**Mycobacterium tuberculosis Rv0914c (Possible lipid carrier protein or keto acyl-CoA thiolase)**

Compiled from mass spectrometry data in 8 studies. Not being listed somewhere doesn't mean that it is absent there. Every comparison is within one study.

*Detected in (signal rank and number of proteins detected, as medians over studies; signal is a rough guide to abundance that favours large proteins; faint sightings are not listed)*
• cultured cells — no. 1300 of 2300 (8 studies, middle half 1100 to 1400)

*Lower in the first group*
• corramycin (0.125x MIC, 5 d) vs DMSO, in Mycobacterium tuberculosis H37Ra cells grown in 7H9 medium with OADC: 1.5× (n=4)
• acid stress pH 4.5 vs pH 6.5, in cell lysate of Mycobacterium tuberculosis clinical isolate S169 cultures: 2.4× (n=3)